Trypanosoma brucei Tb927.10.14490, hypothetical protein, conserved

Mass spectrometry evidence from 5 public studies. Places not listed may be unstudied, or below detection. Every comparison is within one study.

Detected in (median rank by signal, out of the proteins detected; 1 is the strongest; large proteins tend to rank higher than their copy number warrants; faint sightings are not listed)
- bloodstream form  #310 of 3900 (1 study)
- cultured cells  #410 of 3600 (3 studies, 350 to 760)

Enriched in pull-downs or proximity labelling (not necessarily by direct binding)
- TbVPS23 pull-down vs untagged control pull-down [anti-GFP pull-downs from cryomilled Trypanosoma brucei cells]: 6.2x (n=2)